GLG1, Golgi glycoprotein 1 in Chlorocebus sabaeus

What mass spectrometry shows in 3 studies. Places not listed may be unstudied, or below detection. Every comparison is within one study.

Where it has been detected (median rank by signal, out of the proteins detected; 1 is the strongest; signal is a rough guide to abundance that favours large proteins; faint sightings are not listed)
- Vero E6 cells | no. 1800 of 5100 (2 studies, 1300 to 2300)
- COS-7 cells | no. 2700 of 7900 (1 study)

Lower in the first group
- SARS-CoV-2 infection (24 h) vs mock [Vero E6 African green monkey kidney cells]: 1.3-fold (n=3)